## Escherichia coli djlA (Co-chaperone protein DjlA)

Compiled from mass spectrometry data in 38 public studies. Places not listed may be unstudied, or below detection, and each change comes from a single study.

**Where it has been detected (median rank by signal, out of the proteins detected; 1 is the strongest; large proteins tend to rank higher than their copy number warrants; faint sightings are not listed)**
- cultured cells (Escherichia coli with Escherichia virus T7) [rank 940 of 2700 (1 study)]
- biofilm [rank 1200 of 2400 (1 study)]
- cultured cells (Escherichia coli with Piromyces finnis) [rank 1100 of 1600 (1 study)]
- cultured cells [rank 1300 of 2100 (26 studies, middle half 920 to 1400)]
- cultured cells (Escherichia coli with Escherichia phage hildybeyeler) [rank 1600 of 2400 (1 study)]
- biofilm (Proteus mirabilis with Escherichia coli) [rank 3000 of 5300 (1 study)]
- biofilm (Proteus mirabilis with Escherichia coli with Enterococcus faecalis) [rank 3500 of 5700 (1 study)]

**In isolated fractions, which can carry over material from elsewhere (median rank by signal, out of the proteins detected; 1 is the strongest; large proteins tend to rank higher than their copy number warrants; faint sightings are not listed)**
- cultured cells, membrane vesicles, gradient fraction 4 [rank 170 of 2000 (1 study)]
- cultured cells, membrane vesicles, gradient fraction 5 [rank 180 of 2000 (1 study)]
- cultured cells, membrane vesicles, gradient fraction 3 [rank 210 of 1600 (1 study)]
- cultured cells, membrane vesicles, gradient fraction 6 [rank 250 of 2000 (1 study)]
- cultured cells, membranes [rank 320 of 2000 (1 study)]
- cultured cells, membrane vesicles, gradient fraction 7 [rank 370 of 2000 (1 study)]
- cultured cells, membrane vesicles, gradient fraction 11 [rank 380 of 1900 (1 study)]
- cultured cells, membrane vesicles, gradient fraction 8 [rank 520 of 2000 (1 study)]

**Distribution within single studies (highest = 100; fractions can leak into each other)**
- fractions of cultured cells: membrane vesicles, gradient fraction 4 100, membrane vesicles, gradient fraction 5 85, membrane vesicles, gradient fraction 3 76, membrane vesicles, gradient fraction 6 63, down to membrane vesicles 27
- fractions of cultured cells: Tris/SDS-soluble fraction 100, Tris/Triton X-100-soluble fraction 27

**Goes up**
- periplasmic hGH production (Hbp signal peptide) vs empty vector — Escherichia coli W3110 Δrha cells carrying a rhamnose-inducible expression vector, grown in LB — quantified only in Hbp-hGH (n=3)
- periplasmic hGH production (PhoA signal peptide) vs empty vector — Escherichia coli W3110 Δrha cells carrying a rhamnose-inducible expression vector, grown in LB — quantified only in PhoA-hGH (n=3)
- sdsR deletion vs wild type — Escherichia coli K-12 MG1655 cells grown in Gutnick minimal medium and nitrogen-starved for 24 h — 1.4× (n=3)
- 5x rnpA49 amplification vs rnpA49 parent, both at 30 C — Escherichia coli K-12 MG1655 cultures — 1.3× (n=2)
- lyophilized vs flash-frozen cell pellets before bead-beating — cultured Escherichia coli K-12 MG1655 cells grown in LB broth — 15× (n=5)
- 0.05 mM IPTG vs no IPTG, phaB plasmid — engineered E. coli strain MX203 cultures — 4.9× (n=3)
- 0.5 mM IPTG vs no IPTG, phaB plasmid — engineered E. coli strain MX203 cultures — 6.2× (n=3)

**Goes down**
- editing-deficient IleRS vs wild-type IleRS, both with clpB deletion and valine added — Escherichia coli K-12 cells — 1.7× (n=4)

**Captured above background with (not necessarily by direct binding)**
- His-tagged SecYEG pull-down vs untagged SecYEG control, without cross-linking — TALON pull-downs of membrane extracts from Escherichia coli BL21 cells overexpressing SecYEG — 5.6× (n=4)

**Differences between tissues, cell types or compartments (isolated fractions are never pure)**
- Tris/Triton X-100-soluble fraction vs Tris-soluble fraction — Escherichia coli K-12 MG1655 cells grown in LB to early stationary phase — quantified only in Triton-soluble (n=3)
- Tris/SDS-soluble fraction vs Tris-soluble fraction — Escherichia coli K-12 MG1655 cells grown in LB to early stationary phase — quantified only in SDS-soluble (n=3)